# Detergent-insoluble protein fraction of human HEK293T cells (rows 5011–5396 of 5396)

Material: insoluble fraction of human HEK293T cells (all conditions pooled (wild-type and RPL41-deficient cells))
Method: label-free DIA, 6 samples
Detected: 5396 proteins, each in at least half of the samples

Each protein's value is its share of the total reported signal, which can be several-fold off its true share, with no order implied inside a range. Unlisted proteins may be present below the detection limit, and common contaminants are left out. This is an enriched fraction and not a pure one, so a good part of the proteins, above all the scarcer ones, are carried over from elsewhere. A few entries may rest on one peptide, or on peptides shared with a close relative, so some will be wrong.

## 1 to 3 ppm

| Symbol | Protein |
| --- | --- |
| ABR | Active breakpoint cluster region-related protein |
| ACOX3 | Peroxisomal acyl-coenzyme A oxidase 3 |
| ACP3 | Prostatic acid phosphatase |
| ADGRL3 | Adhesion G protein-coupled receptor L3 |
| AIF1L | Allograft inflammatory factor 1-like |
| ALG3 | Dol-P-Man:Man(5)GlcNAc(2)-PP-Dol alpha-1,3-mannosyltransferase |
| ALKBH8 | tRNA (carboxymethyluridine(34)-5-O)-methyltransferase ALKBH8 |
| ALOXE3 | Hydroperoxide isomerase ALOXE3 |
| AP4E1 | AP-4 complex subunit epsilon-1 |
| ARF5 | ADP-ribosylation factor 5 |
| ARHGEF26 | Rho guanine nucleotide exchange factor 26 |
| ARHGEF40 | Rho guanine nucleotide exchange factor 40 |
| ARID4B | AT-rich interactive domain-containing protein 4B |
| ARV1 | Protein ARV1 |
| AS3MT | Arsenite methyltransferase |
| ASMTL | Probable bifunctional dTTP/UTP pyrophosphatase/methyltransferase protein |
| ATG5 | Autophagy protein 5 |
| ATP2B4 | Plasma membrane calcium-transporting ATPase 4 |
| ATP5IF1 | ATPase inhibitor, mitochondrial |
| ATP7B | Copper-transporting ATPase 2 |
| ATPAF2 | ATP synthase mitochondrial F1 complex assembly factor 2 |
| BAG4 | BAG family molecular chaperone regulator 4 |
| BAHCC1 | BAH and coiled-coil domain-containing protein 1 |
| BBS2 | BBSome complex member BBS2 |
| BCAT1 | Branched-chain-amino-acid aminotransferase, cytosolic |
| BEND7 | BEN domain-containing protein 7 |
| BICRA | BRD4-interacting chromatin-remodeling complex-associated protein |
| BLTP3A | Bridge-like lipid transfer protein family member 3A |
| BMPR2 | Bone morphogenetic protein receptor type-2 |
| BRIP1 | Fanconi anemia group J protein |
| BUB1 | Mitotic checkpoint serine/threonine-protein kinase BUB1 |
| C8orf82 | UPF0598 protein C8orf82 |
| CABLES1 | CDK5 and ABL1 enzyme substrate 1 |
| CADM1 | Cell adhesion molecule 1 |
| CAPNS2 | Calpain small subunit 2 |
| CASP3 | Caspase-3 |
| CASP6 | Caspase-6 |
| CBR4 | 3-oxoacyl-[acyl-carrier-protein] reductase |
| CD99L2 | CD99 antigen-like protein 2 |
| CENPA | Histone H3-like centromeric protein A |
| CEP162 | Centrosomal protein of 162 kDa |
| CEP170B | Centrosomal protein of 170 kDa protein B |
| CEP83 | Centrosomal protein of 83 kDa |
| CERK | Ceramide kinase |
| CHI3L1 | Chitinase-3-like protein 1 |
| COL6A1 | Collagen alpha-1(VI) chain |
| COMMD2 | COMM domain-containing protein 2 |
| COQ9 | Ubiquinone biosynthesis protein COQ9, mitochondrial |
| CPEB4 | Cytoplasmic polyadenylation element-binding protein 4 |
| CRYBG1 | Beta/gamma crystallin domain-containing protein 1 |
| DBI | Acyl-CoA-binding protein |
| DDAH2 | Putative hydrolase DDAH2 |
| DFFA | DNA fragmentation factor subunit alpha |
| DGKE | Diacylglycerol kinase epsilon |
| DGLUCY | D-glutamate cyclase, mitochondrial |
| DIABLO | Diablo IAP-binding mitochondrial protein |
| DIXDC1 | Dixin |
| DNAJB14 | DnaJ homolog subfamily B member 14 |
| DNAJC28 | DnaJ homolog subfamily C member 28 |
| EGFR | Epidermal growth factor receptor |
| ENDOG | Endonuclease G, mitochondrial |
| ENOPH1 | Enolase-phosphatase E1 |
| EPHA7 | Ephrin type-A receptor 7 |
| ERCC1 | DNA excision repair protein ERCC-1 |
| ERO1B | ERO1-like protein beta |
| EXOG | Nuclease EXOG, mitochondrial |
| FAM169A | Soluble lamin-associated protein of 75 kDa |
| FBXL3 | F-box/LRR-repeat protein 3 |
| FBXL6 | F-box/LRR-repeat protein 6 |
| FBXO47 | F-box only protein 47 |
| FIRRM | FIGNL1-interacting regulator of recombination and mitosis |
| FNBP1 | Formin-binding protein 1 |
| FOXM1 | Forkhead box protein M1 |
| FREM2 | FRAS1-related extracellular matrix protein 2 |
| FZD7/FZD2 | Frizzled-7 |
| GAA | Lysosomal alpha-glucosidase |
| GAN | Gigaxonin |
| GLTP | Glycolipid transfer protein |
| GOLGA4 | Golgin subfamily A member 4 |
| GOSR1 | Golgi SNAP receptor complex member 1 |
| GPBP1L1 | Vasculin-like protein 1 |
| GPRC5C | G-protein coupled receptor family C group 5 member C |
| GRN | Progranulin |
| GTF2E2 | Transcription initiation factor IIE subunit beta |
| GUSB | Beta-glucuronidase |
| HDAC4 | Histone deacetylase 4 |
| HERC4 | Probable E3 ubiquitin-protein ligase HERC4 |
| HMGCL | Hydroxymethylglutaryl-CoA lyase, mitochondrial |
| HOMER2 | Homer protein homolog 2 |
| HOMEZ | Homeobox and leucine zipper protein Homez |
| HYLS1 | Centriolar and ciliogenesis-associated protein HYLS1 |
| IL13RA1 | Interleukin-13 receptor subunit alpha-1 |
| ING2 | Inhibitor of growth protein 2 |
| ING3 | Inhibitor of growth protein 3 |
| INIP | SOSS complex subunit C |
| INPP5K | Inositol polyphosphate 5-phosphatase K |
| INVS | Inversin |
| ISYNA1 | Inositol-3-phosphate synthase 1 |
| IVL | Involucrin |
| KANSL2 | KAT8 regulatory NSL complex subunit 2 |
| KDM4B | Lysine-specific demethylase 4B |
| KIAA1586 | E3 SUMO-protein ligase KIAA1586 |
| KIF13B | Kinesin-like protein KIF13B |
| KPNA1 | Importin subunit alpha-5 |
| KTI12 | Protein KTI12 homolog |
| LAMC1 | Laminin subunit gamma-1 |
| LDLR | Low-density lipoprotein receptor |
| LGR4 | Leucine-rich repeat-containing G-protein coupled receptor 4 |
| LRRC41 | Leucine-rich repeat-containing protein 41 |
| LRRC8D | Volume-regulated anion channel subunit LRRC8D |
| MAF | Transcription factor Maf |
| MAGEF1 | Melanoma-associated antigen F1 |
| MAP2K6 | Dual specificity mitogen-activated protein kinase kinase 6 |
| MAP4K3 | Mitogen-activated protein kinase kinase kinase kinase 3 |
| MAPKAPK3 | MAP kinase-activated protein kinase 3 |
| MKX | Homeobox protein Mohawk |
| MLYCD | Malonyl-CoA decarboxylase, mitochondrial |
| MRM2 | rRNA methyltransferase 2, mitochondrial |
| MT-CO3 | Cytochrome c oxidase subunit 3 |
| MTARC1 | Mitochondrial amidoxime-reducing component 1 |
| MTX2 | Metaxin-2 |
| NAA38 | N-alpha-acetyltransferase 38, NatC auxiliary subunit |
| NAV2 | Neuron navigator 2 |
| NDUFS5 | NADH dehydrogenase [ubiquinone] iron-sulfur protein 5 |
| NECTIN2 | Nectin-2 |
| NEDD4 | E3 ubiquitin-protein ligase NEDD4 |
| NEIL3 | Endonuclease 8-like 3 |
| NFIX | Nuclear factor 1 X-type |
| NME3 | Nucleoside diphosphate kinase 3 |
| NMT2 | Glycylpeptide N-tetradecanoyltransferase 2 |
| NR2C2 | Nuclear receptor subfamily 2 group C member 2 |
| NR3C1 | Glucocorticoid receptor |
| NRBP1 | Nuclear receptor-binding protein |
| NSUN3 | tRNA (cytosine(34)-C(5))-methyltransferase, mitochondrial |
| NT5DC3 | 5'-nucleotidase domain-containing protein 3 |
| NUP58 | Nucleoporin p58/p45 |
| OGFOD1 | Prolyl 3-hydroxylase OGFOD1 |
| OSBPL1A | Oxysterol-binding protein-related protein 1 |
| OSBPL5 | Oxysterol-binding protein-related protein 5 |
| OTUD4 | OTU domain-containing protein 4 |
| PAPSS2 | Bifunctional 3'-phosphoadenosine 5'-phosphosulfate synthase 2 |
| PARP4 | Protein mono-ADP-ribosyltransferase PARP4 |
| PAWR | PRKC apoptosis WT1 regulator protein |
| PDE8A | High affinity cAMP-specific and IBMX-insensitive 3',5'-cyclic phosphodiesterase 8A |
| PECR | Peroxisomal trans-2-enoyl-CoA reductase |
| PI4K2B | Phosphatidylinositol 4-kinase type 2-beta |
| PITHD1 | PITH domain-containing protein 1 |
| PLA2G4E | Cytosolic phospholipase A2 epsilon |
| PLEKHA1 | Pleckstrin homology domain-containing family A member 1 |
| PLP2 | Proteolipid protein 2 |
| PLXNB2 | Plexin-B2 |
| PNPLA4 | Patatin-like phospholipase domain-containing protein 4 |
| POGLUT1 | Protein O-glucosyltransferase 1 |
| POLB | DNA polymerase beta |
| PPP4C | Serine/threonine-protein phosphatase 4 catalytic subunit |
| PTOV1 | Prostate tumor-overexpressed gene 1 protein |
| PTPN9 | Tyrosine-protein phosphatase non-receptor type 9 |
| QTRT1 | Queuine tRNA-ribosyltransferase catalytic subunit 1 |
| RAB11FIP5 | Rab11 family-interacting protein 5 |
| RBM38 | RNA-binding protein 38 |
| RECQL5 | ATP-dependent DNA helicase Q5 |
| REV1 | DNA repair protein REV1 |
| RFK | Riboflavin kinase |
| RHOC | Rho-related GTP-binding protein RhoC |
| RMI1 | RecQ-mediated genome instability protein 1 |
| RNF170 | E3 ubiquitin-protein ligase RNF170 |
| RNF20 | E3 ubiquitin-protein ligase BRE1A |
| RPS6KA1 | Ribosomal protein S6 kinase alpha-1 |
| RTN4RL2 | Reticulon-4 receptor-like 2 |
| RUFY3 | Protein RUFY3 |
| SALL3 | Sal-like protein 3 |
| SARAF | Store-operated calcium entry-associated regulatory factor |
| SBF1 | Myotubularin-related protein 5 |
| SCAMP2 | Secretory carrier-associated membrane protein 2 |
| SCAMP3 | Secretory carrier-associated membrane protein 3 |
| SCAMP4 | Secretory carrier-associated membrane protein 4 |
| SCAP | Sterol regulatory element-binding protein cleavage-activating protein |
| SCFD2 | Sec1 family domain-containing protein 2 |
| SCYL2 | SCY1-like protein 2 |
| SEC24A | Protein transport protein Sec24A |
| SEC62 | Translocation protein SEC62 |
| SELENOO | Protein adenylyltransferase SelO, mitochondrial |
| SEMA3C | Semaphorin-3C |
| SEPHS1 | Selenide, water dikinase 1 |
| SEPTIN3 | Neuronal-specific septin-3 |
| SETDB2 | Histone-lysine N-methyltransferase SETDB2 |
| SH3PXD2B | SH3 and PX domain-containing protein 2B |
| SIMC1 | SUMO-interacting motif-containing protein 1 |
| SIN3B | Paired amphipathic helix protein Sin3b |
| SLC25A29 | Mitochondrial basic amino acids transporter |
| SLC25A32 | Solute carrier family 25 member 32 |
| SLC30A1 | Proton-coupled zinc antiporter SLC30A1 |
| SLC38A1 | Sodium-coupled neutral amino acid symporter 1 |
| SLC5A6 | Sodium-dependent multivitamin transporter |
| SMYD3 | Histone-lysine N-methyltransferase SMYD3 |
| SNRNP35 | U11/U12 small nuclear ribonucleoprotein 35 kDa protein |
| SNX11 | Sorting nexin-11 |
| SNX8 | Sorting nexin-8 |
| SOD2 | Superoxide dismutase [Mn], mitochondrial |
| SORD | Sorbitol dehydrogenase |
| SPRTN | DNA-dependent metalloprotease SPRTN |
| SRGAP2 | SLIT-ROBO Rho GTPase-activating protein 2 |
| SRL | Sarcalumenin |
| SSNA1 | Microtubule nucleation factor SSNA1 |
| STBD1 | Starch-binding domain-containing protein 1 |
| STIL | SCL-interrupting locus protein |
| STK38L | Serine/threonine-protein kinase 38-like |
| SUPT3H | Transcription initiation protein SPT3 homolog |
| SYBU | Syntabulin |
| SYDE1 | Rho GTPase-activating protein SYDE1 |
| SYDE2 | Rho GTPase-activating protein SYDE2 |
| SYK | Tyrosine-protein kinase SYK |
| TADA3 | Transcriptional adapter 3 |
| TAF13 | Transcription initiation factor TFIID subunit 13 |
| TAFAZZIN | Tafazzin |
| TAOK3 | Serine/threonine-protein kinase TAO3 |
| TBX1 | T-box transcription factor TBX1 |
| TFPT | TCF3 fusion partner |
| TIMM17B | Mitochondrial import inner membrane translocase subunit Tim17-B |
| TMEM41B | Transmembrane protein 41B |
| TNFRSF10D | Tumor necrosis factor receptor superfamily member 10D |
| TNPO3 | Transportin-3 |
| TOR2A | Torsin-2A |
| TPP2 | Tripeptidyl-peptidase 2 |
| TRAM1 | Translocating chain-associated membrane protein 1 |
| TRIM71 | E3 ubiquitin-protein ligase TRIM71 |
| TRMT11 | tRNA (guanine(10)-N(2))-methyltransferase TRMT11 |
| TRPM4 | Transient receptor potential cation channel subfamily M member 4 |
| TSC1 | Hamartin |
| TTC12 | Tetratricopeptide repeat protein 12 |
| TTC28 | Tetratricopeptide repeat protein 28 |
| TTC9C | Tetratricopeptide repeat protein 9C |
| TUBA3E | Tubulin alpha-3E chain |
| TUBB3 | Tubulin beta-3 chain |
| TUBGCP4 | Gamma-tubulin complex component 4 |
| TUBGCP6 | Gamma-tubulin complex component 6 |
| UBXN1 | UBX domain-containing protein 1 |
| UGGT2 | UDP-glucose:glycoprotein glucosyltransferase 2 |
| UNC13B | Protein unc-13 homolog B |
| URGCP | Up-regulator of cell proliferation |
| USP21 | Ubiquitin carboxyl-terminal hydrolase 21 |
| VEZT | Vezatin |
| WDR4 | tRNA (guanine-N(7)-)-methyltransferase non-catalytic subunit WDR4 |
| XPNPEP3 | Xaa-Pro aminopeptidase 3 |
| YKT6 | Synaptobrevin homolog YKT6 |
| ZBTB24 | Zinc finger and BTB domain-containing protein 24 |
| ZBTB38 | Zinc finger and BTB domain-containing protein 38 |
| ZDHHC20 | Palmitoyltransferase ZDHHC20 |
| ZNF100 | Zinc finger protein 100 |
| ZNF121 | Zinc finger protein 121 |
| ZNF234 | Zinc finger protein 234 |
| ZNF32 | Zinc finger protein 32 |
| ZNF354A | Zinc finger protein 354A |
| ZNF451 | E3 SUMO-protein ligase ZNF451 |
| ZNF543 | Zinc finger protein 543 |
| ZNF584 | Zinc finger protein 584 |
| ZNF623 | Zinc finger protein 623 |
| ZNF678 | Zinc finger protein 678 |
| ZNF791 | Zinc finger protein 791 |
| ZSCAN29 | Zinc finger and SCAN domain-containing protein 29 |

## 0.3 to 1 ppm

| Gene | Description |
| --- | --- |
| ABCC5 | ATP-binding cassette sub-family C member 5 |
| ABRAXAS1 | BRCA1-A complex subunit Abraxas 1 |
| ACAD8 | Isobutyryl-CoA dehydrogenase, mitochondrial |
| ATF7 | Cyclic AMP-dependent transcription factor ATF-7 |
| ATP5F1D | ATP synthase F(1) complex subunit delta, mitochondrial |
| ATXN7 | Ataxin-7 |
| AZI2 | 5-azacytidine-induced protein 2 |
| BLOC1S3 | Biogenesis of lysosome-related organelles complex 1 subunit 3 |
| C14orf93 | Uncharacterized protein C14orf93 |
| C15orf61 | Uncharacterized protein C15orf61 |
| C1orf174 | UPF0688 protein C1orf174 |
| CAPG | Macrophage-capping protein |
| CAPN5 | Calpain-5 |
| CAST | Calpastatin |
| CCDC116 | Coiled-coil domain-containing protein 116 |
| CCNYL1 | Cyclin-Y-like protein 1 |
| CDKL5 | Cyclin-dependent kinase-like 5 |
| CHDH | Choline dehydrogenase, mitochondrial |
| CHPF | Chondroitin sulfate synthase 2 |
| CLIC3 | Chloride intracellular channel protein 3 |
| CMIP | C-Maf-inducing protein |
| CTTNBP2NL | CTTNBP2 N-terminal-like protein |
| DAGLB | Diacylglycerol lipase-beta |
| DCLRE1B | 5' exonuclease Apollo |
| DENND4A | C-myc promoter-binding protein |
| DENR | Density-regulated protein |
| DHRS1 | Dehydrogenase/reductase SDR family member 1 |
| DIRAS1 | GTP-binding protein Di-Ras1 |
| DTD1 | D-aminoacyl-tRNA deacylase 1 |
| DVL3 | Segment polarity protein dishevelled homolog DVL-3 |
| EN2/EN1 | Homeobox protein engrailed-2 |
| FAM76A | Protein FAM76A |
| FBF1 | Fas-binding factor 1 |
| FBXO9 | F-box only protein 9 |
| FOXO6/FOXO4/FOXO1 | Forkhead box protein O6 |
| FRMD6 | FERM domain-containing protein 6 |
| GATA4 | Transcription factor GATA-4 |
| GDPD3 | Lysophospholipase D GDPD3 |
| GOLGA5 | Golgin subfamily A member 5 |
| GORASP2 | Golgi reassembly-stacking protein 2 |
| GOSR2 | Golgi SNAP receptor complex member 2 |
| GPAT3 | Glycerol-3-phosphate acyltransferase 3 |
| HEATR5B | HEAT repeat-containing protein 5B |
| HEATR6 | HEAT repeat-containing protein 6 |
| HLCS | Biotin--protein ligase |
| HPS5 | BLOC-2 complex member HPS5 |
| IFT43 | Intraflagellar transport protein 43 homolog |
| IFT81 | Intraflagellar transport protein 81 homolog |
| INPP4A | Inositol polyphosphate-4-phosphatase type I A |
| JOSD1 | Josephin-1 |
| KCMF1 | E3 ubiquitin-protein ligase KCMF1 |
| KDM7A | Lysine-specific demethylase 7A |
| KIF5C | Kinesin heavy chain isoform 5C |
| KLK5 | Kallikrein-5 |
| KNL1 | Outer kinetochore KNL1 complex subunit KNL1 |
| LONP2 | Lon protease homolog 2, peroxisomal |
| LRP10 | Low-density lipoprotein receptor-related protein 10 |
| MED8 | Mediator of RNA polymerase II transcription subunit 8 |
| MRPL52 | Large ribosomal subunit protein mL52 |
| MTUS1 | Microtubule-associated tumor suppressor 1 |
| NHERF2 | Na(+)/H(+) exchange regulatory cofactor NHE-RF2 |
| NIF3L1 | NIF3-like protein 1 |
| NRBF2 | Nuclear receptor-binding factor 2 |
| NT5C2 | Cytosolic purine 5'-nucleotidase |
| OTX1 | Homeobox protein OTX1 |
| OXSM | 3-oxoacyl-[acyl-carrier-protein] synthase, mitochondrial |
| P3H4 | Endoplasmic reticulum protein SC65 |
| PHACTR4 | Phosphatase and actin regulator 4 |
| PLA2G4A | Cytosolic phospholipase A2 |
| PLCXD1 | PI-PLC X domain-containing protein 1 |
| PPP6R2 | Serine/threonine-protein phosphatase 6 regulatory subunit 2 |
| PRKG1 | cGMP-dependent protein kinase 1 |
| PTPRU | Receptor-type tyrosine-protein phosphatase U |
| PTRH1 | Peptidyl-tRNA hydrolase |
| PURB | Transcriptional regulator protein Pur-beta |
| PXMP2 | Peroxisomal membrane protein 2 |
| PYGO2 | Pygopus homolog 2 |
| RAD51AP1 | RAD51-associated protein 1 |
| RALGPS2 | Ras-specific guanine nucleotide-releasing factor RalGPS2 |
| RBL1 | Retinoblastoma-like protein 1 |
| RGS12 | Regulator of G-protein signaling 12 |
| RNF11 | RING finger protein 11 |
| RNF19B | E3 ubiquitin-protein ligase RNF19B |
| RPAP1 | RNA polymerase II-associated protein 1 |
| SBF2 | Myotubularin-related protein 13 |
| SDCCAG8 | Serologically defined colon cancer antigen 8 |
| SERAC1 | Protein SERAC1 |
| SETD1A | Histone-lysine N-methyltransferase SETD1A |
| SKI | Ski oncogene |
| SLC19A1 | Reduced folate transporter |
| SLPI | Antileukoproteinase |
| SLX4IP | Protein SLX4IP |
| SOD1 | Superoxide dismutase [Cu-Zn] |
| SOX12/SOX11/SOX4 | Transcription factor SOX-12 |
| SPP2 | Secreted phosphoprotein 24 |
| ST7 | Suppressor of tumorigenicity 7 protein |
| STARD3 | StAR-related lipid transfer protein 3 |
| STARD5 | StAR-related lipid transfer protein 5 |
| SUFU | Suppressor of fused homolog |
| SULT1A1/SULT1A2 | Sulfotransferase 1A1 |
| SUPT7L | STAGA complex 65 subunit gamma |
| TFDP3 | Transcription factor Dp family member 3 |
| TMF1 | TATA element modulatory factor |
| TOM1 | Target of Myb1 membrane trafficking protein |
| TSEN34 | tRNA-splicing endonuclease subunit Sen34 |
| UBE2J1 | Ubiquitin-conjugating enzyme E2 J1 |
| UBR2 | E3 ubiquitin-protein ligase UBR2 |
| USP1 | Ubiquitin carboxyl-terminal hydrolase 1 |
| USP16 | Ubiquitin carboxyl-terminal hydrolase 16 |
| UVRAG | UV radiation resistance-associated gene protein |
| VPS50 | Syndetin |
| WBP2 | WW domain-binding protein 2 |
| ZBTB2 | Zinc finger and BTB domain-containing protein 2 |
| ZBTB4 | Zinc finger and BTB domain-containing protein 4 |
| ZBTB9 | Zinc finger and BTB domain-containing protein 9 |
| ZFHX3 | Zinc finger homeobox protein 3 |
| ZFPL1 | Zinc finger protein-like 1 |
| ZNF296 | Zinc finger protein 296 |
| ZNF3 | Zinc finger protein 3 |
| ZNF436 | Zinc finger protein 436 |
| ZNF614 | Zinc finger protein 614 |
| ZNF620 | Zinc finger protein 620 |
| ZSWIM8 | Zinc finger SWIM domain-containing protein 8 |

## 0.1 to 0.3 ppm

| Symbol | Protein name |
| --- | --- |
| HEMK1 | MTRF1L release factor glutamine methyltransferase |
| PRXL2C | Peroxiredoxin-like 2C |
| RYR1 | Ryanodine receptor 1 |